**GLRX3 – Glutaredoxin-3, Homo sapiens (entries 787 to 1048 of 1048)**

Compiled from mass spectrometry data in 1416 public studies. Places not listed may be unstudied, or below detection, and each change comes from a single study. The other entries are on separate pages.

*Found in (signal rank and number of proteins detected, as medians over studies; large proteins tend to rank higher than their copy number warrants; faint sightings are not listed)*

- middle temporal gyrus  no. 2000 of 3200 (1 study)
- dentate gyrus  no. 2400 of 4900 (1 study)
- right atrial appendage  no. 2200 of 3900 (1 study)
- melanoma tumor  no. 1900 of 2700 (1 study)
- proximal tubular epithelial cells  no. 2800 of 6400 (1 study)
- HSMM-C3 cells  no. 2300 of 4100 (1 study)
- bile duct  no. 2500 of 4600 (1 study)
- LGG275 astrocytoma cells  no. 2700 of 5300 (1 study)
- HFF cells infected with parasites (Toxoplasma gondii with Homo sapiens)  no. 2400 of 4000 (1 study)
- cerebral cortex  no. 2900 of 5500 (4 studies, 1800 to 3500)
- 3D bone model  no. 2300 of 3300 (1 study)
- skin tumor  no. 3200 of 6500 (1 study)
- N/TERT-1 keratinocytes  no. 3300 of 6900 (1 study)
- thoracic aorta  no. 3400 of 6800 (1 study)
- RH36 cells  no. 2800 of 4300 (1 study)
- perirhinal cortex  no. 3400 of 4900 (1 study)
- D283 Med cells  no. 4800 of 9600 (1 study)

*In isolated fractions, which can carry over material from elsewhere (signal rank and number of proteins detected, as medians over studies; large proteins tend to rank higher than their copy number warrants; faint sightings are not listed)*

- HIPEC cells, extracellular vesicles (Homo sapiens with Human betaherpesvirus 5)  no. 68 of 2300 (1 study)
- HIPEC cells, extracellular vesicles  no. 75 of 2200 (1 study)
- K562 cells, lysosomal insoluble fraction  no. 150 of 3600 (1 study)
- MIA PaCa-2 cells, soluble fraction  no. 140 of 2000 (1 study)
- HEK293 cells, cytosol  no. 200 of 3500 (1 study)
- naive pluripotent stem cells, chromatin  no. 250 of 5600 (1 study)
- HEK293 cells, soluble fraction  no. 260 of 4300 (1 study)
- fibroblasts, cytosol  no. 330 of 6100 (1 study)
- fibroblasts, cytosol (Homo sapiens with Murine respirovirus)  no. 340 of 5900 (1 study)
- THP-1 cells, culture medium  no. 200 of 2000 (1 study)
- iPSC-derived astrocytes, extracellular vesicles  no. 290 of 3600 (1 study)
- PANC-1 cells, culture medium  no. 270 of 2800 (1 study)
- LS1034 cells, culture medium  no. 390 of 5700 (1 study)
- fibroblasts, culture medium  no. 220 of 1700 (1 study)
- MCF7 cells, cytosol  no. 160 of 810 (1 study)
- SU-DHL-5 cells, chromatin  no. 350 of 3400 (1 study)
- iPSC-derived astrocytes, extracellular vesicles (Homo sapiens with JC polyomavirus)  no. 370 of 3600 (1 study)
- HEK293F cells, cytosol  no. 360 of 2900 (1 study)
- BEAS-2B cells, cytoplasm  no. 430 of 3800 (1 study)
- MIA PaCa-2 cells, culture medium  no. 350 of 2600 (2 studies, 340 to 370)
- RKO cells, culture medium  no. 340 of 2200 (1 study)
- JEG-3 cells, extracellular vesicles (Homo sapiens with Zika virus)  no. 300 of 1600 (1 study)
- BLaER1 cells, chromatin  no. 510 of 4800 (1 study)
- blood, depleted of abundant proteins  no. 260 of 1100 (1 study)
- MDA-MB-231 cells, culture medium  no. 390 of 2500 (2 studies, 360 to 430)
- HUVEC, culture medium  no. 440 of 3100 (1 study)
- foreskin fibroblasts, cytoplasm  no. 620 of 5900 (1 study)
- glioblastoma cells, culture medium  no. 400 of 2400 (1 study)
- engineered vascular tissue, soluble extract  no. 760 of 8100 (1 study)
- HS-5 cells, culture medium  no. 370 of 1900 (1 study)
- pancreatic ductal adenocarcinoma cells, secretome  no. 480 of 3100 (1 study)
- Man-13 embryonic stem cells, culture medium  no. 420 of 2300 (1 study)
- K562 cells, NP-40-soluble fraction  no. 650 of 5400 (1 study)
- PANC-1 cells, extracellular vesicles  no. 440 of 2500 (1 study)
- U937 cells, culture medium  no. 410 of 2100 (1 study)
- hippocampus, lysis buffer extract  no. 600 of 4300 (1 study)
- MDA-MB-231 cells, cytosol  no. 590 of 4200 (1 study)
- lung cancer cell lines, culture medium  no. 600 of 4100 (1 study)
- JEG-3 cells, extracellular vesicles  no. 380 of 1600 (1 study)
- HEK293 cells, culture medium  no. 490 of 2500 (1 study)
- SW480 cells, culture medium  no. 600 of 3700 (2 studies, 550 to 650)
- iPSC-derived cardiomyocytes, culture medium  no. 390 of 1500 (1 study)
- A549 cells, early endosomes (Homo sapiens with Influenza A virus)  no. 860 of 7400 (1 study)
- pancreatic cancer cell lines, culture medium  no. 640 of 4100 (1 study)
- A549 cells, late endosomes (Homo sapiens with Influenza A virus)  no. 860 of 7200 (1 study)
- engineered vascular tissue, ECM-enriched extract (guanidine)  no. 900 of 7800 (1 study)
- HEK293T cells, microsomes  no. 820 of 6400 (1 study)
- IMR-90 cells, insoluble fraction  no. 880 of 7300 (1 study)
- T128 cells, cell surface  no. 540 of 2800 (1 study)
- H1975 cells, culture medium  no. 360 of 1200 (1 study)
- C-33 A cells, cytoplasm  no. 500 of 2300 (1 study)
- Caco-2 cells, culture medium  no. 490 of 2200 (1 study)
- colorectal cancer cell lines, culture medium  no. 680 of 4100 (1 study)
- Expi293F cells, extracellular vesicles  no. 570 of 2900 (1 study)
- SK-N-AS cells, plasma membrane  no. 710 of 4400 (1 study)
- Huh7 cells, culture medium  no. 400 of 1400 (1 study)
- HNSCC cell lines, culture medium  no. 600 of 3000 (1 study)
- colorectal cancer organoids, culture medium  no. 670 of 3700 (1 study)
- HEK293T cells, FUS droplets  no. 540 of 2400 (1 study)
- vascular smooth muscle cells, extracellular vesicles  no. 690 of 3900 (1 study)
- COLO 205 cells, culture medium  no. 540 of 2200 (1 study)
- HEK293F cells, cytoplasm  no. 860 of 5700 (1 study)
- MEG-01 cells, secretome  no. 560 of 2300 (1 study)
- LoVo cells, culture medium  no. 540 of 2100 (1 study)
- LAPC-4 cells, extracellular vesicles  no. 890 of 5600 (1 study)
- HCT116 cells, cytoplasm  no. 660 of 3000 (2 studies, 440 to 870)
- HEK293T cells, extracellular vesicles  no. 790 of 4200 (1 study)
- HT-29 cells, culture medium  no. 570 of 2200 (1 study)
- HPDE cells, culture medium  no. 550 of 2000 (1 study)
- trophectoderm stem cells, extracellular vesicles  no. 610 of 2300 (1 study)
- Jurkat cells, extracellular vesicles  no. 820 of 4100 (2 studies)
- neuroblastoma xenograft, plasma membrane  no. 860 of 4400 (1 study)
- SUIT-2 cells, culture medium  no. 560 of 1900 (1 study)
- SiHa cells, cytoplasm  no. 600 of 2200 (1 study)
- apoptotic bodies, extracellular vesicles  no. 640 of 2200 (1 study)
- myotubes, culture medium  no. 680 of 2500 (1 study)
- cancer-associated fibroblasts, culture medium  no. 880 of 4100 (1 study)
- HEK293T cells, lysosomes  no. 720 of 2600 (1 study)
- brain, sarkosyl-insoluble fraction  no. 710 of 2500 (1 study)
- MDA-MB-231 cells, nucleus  no. 980 of 4600 (1 study)
- K562 cells, lysosomes  no. 930 of 3700 (1 study)
- HEK293 cells, mitochondria  no. 1300 of 7000 (2 studies, 730 to 1900)
- PC-3 cells, extracellular vesicles  no. 940 of 3600 (1 study)
- 16HBE14o- cells, microvesicles  no. 1000 of 3800 (1 study)
- pancreatic cancer cell lines, cell surface  no. 1000 of 3600 (1 study)
- NCCIT cells, membranes  no. 1000 of 3400 (1 study)
- Huh7 cells, cytoplasm  no. 1300 of 5700 (1 study)
- HBEC34-KT cells, culture medium  no. 1300 of 5000 (1 study)
- IMR-90 cells, soluble fraction  no. 1600 of 7100 (1 study)
- SK-N-BE(2)-C cells, plasma membrane  no. 1300 of 4900 (1 study)
- PC-3 cells, membranes  no. 1300 of 4600 (1 study)
- IMR-5 cells, plasma membrane  no. 1300 of 4500 (1 study)
- fibroblasts, organelles (Homo sapiens with Murine respirovirus)  no. 1800 of 6700 (1 study)
- fibroblasts, organelles  no. 2000 of 6700 (1 study)

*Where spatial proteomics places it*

- cytosol  U2OS cells, Flp-In 293 cells, HEK293 cells, SGBS adipocytes, SGBS preadipocytes, iNeurons, HaCaT cells, CFBE41o- cells, A549 cells

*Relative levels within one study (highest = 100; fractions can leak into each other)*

- kidney cancer cell lines 100, haematopoietic and lymphoid cancer cell lines 93, autonomic ganglia cancer cell lines 73, endometrium cancer cell lines 63, down to thyroid cancer cells 38
- HBMEC/ciB cells plasma membrane 100, HBMEC/ciB cells crude membranes 75, hCMEC/D3 cells crude membranes 53, hCMEC/D3 cells plasma membrane 44
- HCC1937 cells 100, HCC1954 cells 65, MCF7 cells 62, SK-BR-3 cells 61, down to HCC1569 cells 50
- HCC1937 cells 100, HCC1599 cells 74, SUM185PE cells 61, MDA-MB-468 cells 59, down to BT-549 cells 52
- SET-2 cells 100, NB4 cells 96, UT-7 cells 86, SKM-1 cells 82, down to MM1 cells 25
- A375 cells 100, SK-MEL-1 cells 87, SH-4 cells 75, RPMI-7951 cells 54, down to SK-MEL-3 cells 37
- RPE1 cells 100, HEK293T cells 62, U2OS cells 46, HCT116 cells 34
- HuH-1 cells 100, HuH-6 cells 87, PLC/PRF/5 cells 69, HLF cells 62, down to Hep3B cells 29
- Panc 10.05 cells 100, HPAC cells 79, PANC-1 cells 72, MIA PaCa-2 cells 62, down to SW1990 cells 38
- HuH-1 cells 100, Huh-6 cells 87, PLC/PRF/5 cells 68, HLF cells 61, down to Hep3B cells 28
- GIN8 cells membranes 100, astrocytes membranes 59, GIN28 cells membranes 58, GIN31 cells membranes 41
- PANC-1 cells 100, PANC-1 and stellate cell co-culture 88, pancreatic stellate cells 4
- PANC-1 cells 100, PANC-1 and stellate cell co-culture 98, pancreatic stellate cells 22
- CaOV3 cells 100, SK-OV-3 cells 91, A2780 cells 87, OVSAHO cells 85, down to KURAMOCHI cells 36
- fractions of neural stem cells: cytosol 100, whole 86, nucleus 17
- fractions of HEK293T cells: whole 100, microsomes 72, REEP5-positive ER membrane vesicles 46
- fractions of MDA-MB-231 cells: blebbisomes 100, motile vesicles 82, large extracellular vesicles 59, small extracellular vesicles 39

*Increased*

- primary B cells isolated from human peripheral blood and cultured | EBV infection (2 days) vs uninfected | 1.4-fold (n=3)
- primary B cells isolated from human peripheral blood and cultured | EBV infection (4 days) vs uninfected | 1.9-fold (n=3)
- primary B cells isolated from human peripheral blood and cultured | EBV infection (7 days) vs uninfected | 1.8-fold (n=3)
- primary B cells isolated from human peripheral blood and cultured | EBV infection (14 days) vs uninfected | 1.6-fold (n=3)
- primary B cells isolated from human peripheral blood and cultured | EBV infection (28 days) vs uninfected | 1.6-fold (n=3)
- human C3A hepatocellular carcinoma cells | 3D culture vs 2D culture | 1.6-fold (n=3)
- human Calu-3 cells | SARS-CoV-2 infection (24 h) vs mock | 1.6-fold (n=3)
- microdissected parenchymal regions of pancreas from pancreatic ductal adenocarcinoma patients | neoplastic parenchyma vs histologically healthy acinar parenchyma | 1.7-fold (n=9)
- human HEK293 Flp-In T-REx cells | ATP5MG-tFT vs ILE-Deg-tFT expression | 1.5-fold (n=4)
- immature hepatocytes (day 16 of differentiation) derived from human embryonic stem cells | HNF4A DNA-binding domain deletion vs wild type, at day 16 | 2-fold (n=4)
- human induced pluripotent stem cells 201B7 vs human dermal fibroblasts HDF1388 in culture | iPSC 201B7 vs parental dermal fibroblasts | 1.6-fold (n=3)
- infrarenal abdominal aorta tissue from human adults | aneurysm tissue without thrombus vs control aorta | 1.8-fold (n=5)
- laser-microdissected inner epidermis (excluding stratum corneum) of human skin biopsies | lesional vs non-lesional skin of psoriasis patients | 1.5-fold (n=8)
- laser-microdissected inner epidermis (excluding stratum corneum) of human skin biopsies | lesional psoriasis skin vs healthy control skin | 1.6-fold (n=8)
- human K029A melanoma cells | chronic BRAF-inhibitor resistant vs parental, both DMSO-treated | 1.5-fold (n=3)
- lysosomes isolated by Lyso-IP from human K562 CRISPRi cells (total lysosomal extract) | ATP6V1E1 knockdown vs non-targeting control | 1.4-fold (n=3)
- laser-microdissected cells from FFPE lymph node tissue of a patient with composite lymphoma | classical Hodgkin lymphoma cells vs small lymphocytic lymphoma cells | 2.5-fold (n=4, technical repeats)
- formalin-fixed paraffin-embedded pancreas tissue from people | pancreatic ductal adenocarcinoma vs normal | 1.6-fold (n=9)
- human induced pluripotent stem cell-derived retinal pigment epithelium monolayers | 12 h after enzymatic dissociation vs undissociated monolayer | 1.7-fold (n=3)
- human induced pluripotent stem cell-derived retinal pigment epithelium monolayers | 48 h after enzymatic dissociation vs undissociated monolayer | 2.6-fold (n=3)
- human RPTEC/TERT1 renal proximal tubular epithelial cells | FLCN knockout vs FLCN wild-type | 1.7-fold (n=3)
- full-thickness skin biopsies from leg wounds of healthy older adults | 7 days after wounding vs 1 day after wounding | 1.5-fold (n=14)
- tumour interstitial fluid from human skin tumour biopsies | squamous cell carcinoma vs basal cell carcinoma | 1.8-fold (n=7)
- tissue-engineered human veins | reconditioning with whole blood vs decellularized | 2.9-fold (n=15)

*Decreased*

- human 22Rv1 prostate cancer cells vs human RWPE-1 benign prostate epithelial cells | 22Rv1 prostate cancer cells vs benign RWPE-1 cells, both in MEM | 3.1-fold (n=3)
- extracellular vesicles isolated from human amniotic fluid | term vs second trimester gestation | 1.6-fold (n=6)
- human bone marrow-derived mesenchymal stromal cells expanded in culture | adipogenic differentiation (14 days) vs undifferentiated | 2.6-fold (n=5)
- human bone marrow reticulocytes vs human circulating reticulocytes isolated from peripheral blood | bone marrow (immature) reticulocytes vs circulating reticulocytes | 1.9-fold (n=4)
- human BT-549 breast cancer cells vs human MCF-10A breast epithelial cells | BT-549 triple-negative breast cancer cells vs non-tumorigenic MCF-10A cells | 1.7-fold (n=9)
- human cerebral organoids derived from stem cells | day 25 vs day 0 of differentiation | 1.4-fold (n=4)
- human cerebral organoids derived from stem cells | day 43 vs day 0 of differentiation | 1.3-fold (n=4)
- human cerebral organoids derived from stem cells | day 70 vs day 0 of differentiation | 1.3-fold (n=4)
- human cerebral organoids derived from stem cells | day 120 vs day 0 of differentiation | 1.4-fold (n=4)
- cortical neurons differentiated from human induced pluripotent stem cells vs neural progenitor cells differentiated from human induced pluripotent stem cells | neurons vs neural progenitor cells | 2-fold (n=6)
- 10-week cortical organoids differentiated from human induced pluripotent stem cells vs human induced pluripotent stem cells (UCLiOO017-A-1 line) | cortical organoids (IDMA medium) vs undifferentiated iPSCs | 1.9-fold (n=3)
- 10-week cortical organoids differentiated from human induced pluripotent stem cells vs human induced pluripotent stem cells (UCLiOO017-A-1 line) | cortical organoids (BrainPhys medium) vs undifferentiated iPSCs | 2.4-fold (n=3)
- cultured human cells | FBL knockdown vs scrambled control, 96 h | 1.4-fold (n=3)
- human neural stem cells differentiated in culture for 14 days vs human neural stem cells in culture | 14 days of differentiation (PBS) vs undifferentiated | 1.5-fold (n=3)
- human neocortex-derived neuroepithelial stem cell cultures | 30 days of differentiation vs undifferentiated stem cells | 2.6-fold (n=3)
- human neocortex-derived neuroepithelial stem cell cultures | 60 days of differentiation vs undifferentiated stem cells | 3.8-fold (n=3)
- human neocortex-derived neuroepithelial stem cell cultures | 90 days of differentiation vs undifferentiated stem cells | 3.8-fold (n=3)
- human neocortex-derived neuroepithelial stem cell cultures | 120 days of differentiation vs undifferentiated stem cells | 3-fold (n=2)
- embryoid bodies differentiated from human HS980 embryonic stem cells vs human HS980 embryonic stem cells | embryoid body differentiation vs undifferentiated stem cells | 1.3-fold (n=3)
- human HEK293 cells | MRPS27 knockout vs wild type | 1.8-fold (n=4)
- human HEK293T cells | cPDS vs untreated | 1.5-fold (n=5)
- human hematopoietic stem cells cultured ex vivo | day 11 vs day 7 of culture | 2.2-fold (n=4)
- human induced pluripotent stem cells undergoing hepatogenic differentiation | day 12 of hepatogenic differentiation vs day 0 undifferentiated | 2.1-fold (n=4)
- human induced pluripotent stem cells undergoing hepatogenic differentiation | day 12 of HC3X differentiation vs day 0 undifferentiated | 2.7-fold (n=4)
- human induced pluripotent stem cells undergoing hepatogenic differentiation | day 20 of HC3X differentiation vs day 0 undifferentiated | 3.7-fold (n=4)
- human HFFF-TERT fibroblasts | MG132 (from 2 h after infection) vs no MG132, in vaccinia virus infection at 12 h | 1.4-fold (n=3)
- human HL-60 cells | ATRA (10 µM, 72 h) vs no ATRA, wild type | 1.7-fold (n=2)
- human hTERT RPE-1 retinal pigment epithelial cells | ionizing radiation-induced senescence vs proliferating cells | 1.6-fold (n=4)
- induced hepatocytes differentiated from human iPSCs in culture vs human induced pluripotent stem cells | induced hepatocytes vs iPSCs, both control | 2-fold (n=5)
- H9 human embryonic stem cells differentiating into induced neurons by NGN2 induction | day 2 vs day 0 of neuronal differentiation | 1.5-fold (n=2)
- H9 human embryonic stem cells differentiating into induced neurons by NGN2 induction | day 4 vs day 0 of neuronal differentiation | 1.8-fold (n=2)
- H9 human embryonic stem cells differentiating into induced neurons by NGN2 induction | day 6 vs day 0 of neuronal differentiation | 1.9-fold (n=2)
- H9 human embryonic stem cells differentiating into induced neurons by NGN2 induction | day 8 vs day 0 of neuronal differentiation | 1.9-fold (n=2); this study has 2 more such comparisons
- human KOLF2.1J iPSCs differentiated into neurons in culture | day 7 of neuronal differentiation vs undifferentiated iPSCs | 2-fold (n=5)
- human KOLF2.1J iPSCs differentiated into neurons in culture | day 10 of neuronal differentiation vs undifferentiated iPSCs | 1.5-fold (n=5)
- human NGN3-inducible iPSC-derived neurons (NGN3m line) differentiated in culture | day 5 vs day 0 of doxycycline-induced NGN3 differentiation | 2.2-fold (n=3)
- human NGN3-inducible iPSC-derived neurons (NGN3m line) differentiated in culture | day 5 vs day 3 of doxycycline-induced NGN3 differentiation | 1.8-fold (n=3)
- human Ff-I01 iPSCs differentiated into hepatocyte-like cells in 2D culture | day 7 of differentiation vs day 0 iPSCs | 2.1-fold (n=3)
- human Ff-I01 iPSCs differentiated into hepatocyte-like cells in 2D culture | day 9 of differentiation vs day 0 iPSCs | 2-fold (n=3)
- human Ff-I01 iPSCs differentiated into hepatocyte-like cells in 2D culture | day 11 of differentiation vs day 0 iPSCs | 2.6-fold (n=3)
- human Ff-I01 iPSCs differentiated into hepatocyte-like cells in 2D culture | day 13 of differentiation vs day 0 iPSCs | 2.7-fold (n=3); this study has 2 more such comparisons
- immortalized human KM155C25 skeletal muscle satellite cells | differentiation day 2 (48 h) vs proliferating myoblasts (day -1) | 1.3-fold (n=3)
- immortalized human KM155C25 skeletal muscle satellite cells | differentiation day 3 (72 h) vs proliferating myoblasts (day -1) | 1.4-fold (n=3)
- immortalized human KM155C25 skeletal muscle satellite cells | differentiation day 4 (96 h) vs proliferating myoblasts (day -1) | 1.5-fold (n=3)
- human LNCaP prostate cancer cells vs human RWPE-1 benign prostate epithelial cells | LNCaP prostate cancer cells vs benign RWPE-1 cells, both in MEM | 3.3-fold (n=3)
- human LUHMES cells differentiated towards neurons in culture | day 15 of differentiation vs day 0, wild type | 2-fold (n=3)
- cytosolic fraction of human MB135 myoblasts with inducible PABPN1 Ala16 | doxycycline-induced expanded PABPN1 (Ala16) vs vehicle | 1.5-fold (n=3)
- human MDA-MB-231 breast cancer cells | palbociclib (7 days) vs DMSO, in serum-containing medium | 1.8-fold (n=2)
- human MDA-MB-231 breast cancer cells | palbociclib (7 days) vs DMSO, serum-free medium for the last 24 h | 1.5-fold (n=3)
- human NB1 neuroblastoma cells | ALKAL2 with lorlatinib vs ALKAL2 alone, 24 h | 1.4-fold (n=2)
- pancreatic cells differentiated in vitro from human embryonic stem cell line HUES8 | day 59 duct-like organoids vs day 13 pancreatic progenitors | 1.4-fold (n=3)
- human PaTu-8902 pancreatic cancer cells | 500 nM brequinar (7 days) vs DMSO | 1.6-fold (n=3)
- human PC3 prostate cancer cells vs human RWPE-1 benign prostate epithelial cells | PC3 prostate cancer cells vs benign RWPE-1 cells, both in MEM | 3.5-fold (n=3)
- human ReNcell neural stem cells differentiated into neurons | day 3 vs day 0 of neuronal induction, 2D culture | 1.8-fold (n=2)
- human ReNcell neural stem cells differentiated into neurons | day 8 vs day 0 of neuronal induction, 2D culture | 2-fold (n=2)
- human ReNcell neural stem cells differentiated into neurons | day 18 vs day 0 of neuronal induction, 2D culture | 2-fold (n=2)
- human ReNcell neural stem cells differentiated into neurons | day 8 vs day 0 of neuronal induction, 3D culture | 1.6-fold (n=2)
- human ReNcell neural stem cells differentiated into neurons | day 18 vs day 0 of neuronal induction, 3D culture | 1.9-fold (n=2)
- human SH-SY5Y neuroblastoma cells | retinoic acid in 10% FBS for 6 days vs undifferentiated | 2-fold (n=3)
- human SH-SY5Y neuroblastoma cells | retinoic acid then retinoic acid plus TPA in 10% FBS for 6 days vs undifferentiated | 1.7-fold (n=3)
- human SH-SY5Y neuroblastoma cells | retinoic acid in 3% FBS for 6 days vs undifferentiated | 1.6-fold (n=3)
- patient-derived SU-DIPGXIII diffuse midline glioma cells | FB23-2 (8 µM, 24 h) vs DMSO | 1.5-fold (n=3)
- formalin-fixed paraffin-embedded testis biopsies from men with azoospermia | Sertoli cell only syndrome vs obstructive azoospermia with normal spermatogenesis | 1.7-fold (n=9)
- human U1 promonocytic cells latently infected with HIV-1 | DON plus prostratin vs untreated | 1.3-fold (n=3)
- human WaGa Merkel cell carcinoma cells | TA shRNA knockdown vs no knockdown, both with doxycycline for 9 days | 1.8-fold (n=3)
- human WaGa Merkel cell carcinoma cells | TA shRNA knockdown vs wild type (10 days) | 1.9-fold (n=3)

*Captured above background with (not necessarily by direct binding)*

- anti-HA pull-downs from human A549 cells expressing HA-tagged viral proteins | HA-SARS-CoV-2 ORF3 pull-down vs control pull-down | 4.6-fold (n=4)
- streptavidin pull-downs of biotinylated proteins from human cells expressing APEX constructs | APEX-KCNK3 pull-down vs YFP or empty-vector control | quantified only in APEX-KCNK3 (n=3)
- streptavidin pull-downs of biotinylated proteins from human Flp-In T-REx 293 cells expressing FLAG-TurboID constructs | FLAG-TurboID-UPF1 vs FLAG-TurboID alone, in wild-type cells | quantified only in UPF1 WT (n=3)
- streptavidin pull-downs of biotinylated proteins from human HEK293 cells | APEX2-CFTR WT pull-down vs non-transfected cells | 6.3-fold (n=3)
- anti-GFP pull-downs from human HEK293 cells | GFP-NRBP1 pull-down vs wild-type cells (no GFP), untreated | 2.1-fold (n=5, technical repeats)
- pull-downs from the cytoplasmic fraction of DSP-crosslinked human HEK293-F cells | anti-CCT3 IP vs mock IgG IP, cytoplasmic fraction | quantified only in cytoplasm CCT3 (n=4)
- pull-downs from the nuclear fraction of DSP-crosslinked human HEK293-F cells | anti-CCT3 IP vs mock IgG IP, nuclear fraction | quantified only in nucleus CCT3 (n=4)
- human HEK293T cells, nucleus proximity-labeling samples | BmTyr with Cu labeling vs untransfected | 4.8-fold (n=3)
- human 293T cells expressing APEX2 alone or APEX2-tagged ER exit site components | APEX2-SEC12 vs APEX2 alone, in parental cells | 2.5-fold (n=4)
- human 293T cells expressing APEX2 alone or APEX2-tagged ER exit site components | APEX2-SEC23B vs APEX2 alone, in parental cells | 2.1-fold (n=4)
- human 293T cells expressing APEX2 alone or APEX2-tagged ER exit site components | APEX2-SEC31A vs APEX2 alone, in TECPR2 mutant cells | 2.3-fold (n=4)
- anti-HA pull-downs from human HEK293T AIFM1 knockout cells | AIFM1-HA pull-down vs mock | quantified only in AIFM1-HA (n=4)
- anti-Flag pull-downs from human HEK293T cells | Flag-p62 pull-down vs empty vector pull-down | 5.1-fold (n=3)
- streptavidin pull-downs from human SH-SY5Y cells stably expressing myc-APEX2-CCNF | APEX2-CCNF biotinylation with biotin-phenol vs without biotin-phenol | 3-fold (n=3)

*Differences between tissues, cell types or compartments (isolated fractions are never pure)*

- Homo sapiens | embryonal carcinoma cells vs foreskin fibroblasts | 1.7-fold higher (n=3)
- guanidine-HCl extracts of thoracic aortic aneurysm tissue from patients | anion exchange early peak vs protein extract | 6.8-fold higher (n=3)
- guanidine-HCl extracts of thoracic aortic aneurysm tissue from patients | anion exchange late peak vs early peak | 6.9-fold lower (n=3)
- Homo sapiens CD4+ T cells | nucleus vs cytosol, resting cells | 4-fold lower (n=3)
- Homo sapiens CD4+ T cells | membrane/organelle fraction vs cytosol, resting cells | 2.8-fold lower (n=3)
- FACS-sorted cells from human cerebral organoids carrying a DCX-YFP reporter | DCX-YFP high vs DCX-YFP negative cells, time point 1 | 2.5-fold lower (n=3)
- Homo sapiens cultured cells | nucleus vs cytoplasm in mock-infected cells | 9.6-fold lower (n=4)
- Homo sapiens | fibroblasts vs embryonic stem cells | 2.9-fold lower (n=3)
- Homo sapiens foreskin fibroblasts | nuclear vs cytoplasmic fraction, mock-infected | 7.8-fold lower (n=3)
- Homo sapiens plasma membrane | HBMEC/ciB vs hCMEC/D3 plasma membrane | 2.2-fold higher (n=3)
- Homo sapiens HEK293F cells | nuclear fraction vs cytoplasmic fraction | 2.8-fold lower (n=4)
- human HEK293T cells expressing cleavable epitope-tagged REEP5 | microsomes vs cell lysate | 1.4-fold lower (n=3)
- human HEK293T cells expressing cleavable epitope-tagged SEC61b | microsomes vs cell lysate | 1.5-fold lower (n=3)
- Homo sapiens | HT-29 cells vs iPSCs | 1.4-fold higher (n=3)
- Homo sapiens | KURAMOCHI vs OVSAHO cells | 2.3-fold lower (n=6)
- Homo sapiens | KURAMOCHI vs NIHOVCAR3 cells | 2.2-fold lower (n=6)
- Homo sapiens | KURAMOCHI vs CAOV3 cells | 2.7-fold lower (n=6)
- Homo sapiens | liver sinusoidal endothelial cells vs hepatocytes | 3-fold higher (n=3)
- Homo sapiens | MCF-7 vs HEK293 cells | 1.9-fold lower (n=3)
- extracellular vesicles from human MDA-MB-231 breast cancer cells | MoVes vs small EVs | 2.2-fold higher (n=3)
- human neural stem cells | nucleus vs whole cell input | 4.1-fold lower (n=4)
- human neural stem cells | nucleus vs cytosol | 5.2-fold lower (n=4)
- Homo sapiens | PC3 vs 22RV1 cells, both vehicle controls in full medium | 2.8-fold higher (n=2)
- Homo sapiens | RKO cells vs iPSCs | 1.3-fold higher (n=3)
- Homo sapiens | skull vs pelvis | 1.6-fold higher (n=15)
- Homo sapiens | visceral vs subcutaneous adipose tissue | 1.6-fold lower (n=32)

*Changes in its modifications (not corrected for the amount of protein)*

- K92 acetylation (O76003): human HAP1 cells | HDAC3 knockout with catalytically inactive HDAC3 vs wild type | 1.6-fold lower (n=3)
- K96 acetylation (O76003): human HAP1 cells | HDAC3 knockout with catalytically inactive HDAC3 vs wild type | 1.4-fold lower (n=3)
- S117 phosphorylation (O76003): human 5637 bladder cancer cells | hypoxia and glucose deprivation vs normoxia and glucose-replete | 4.4-fold higher (n=3)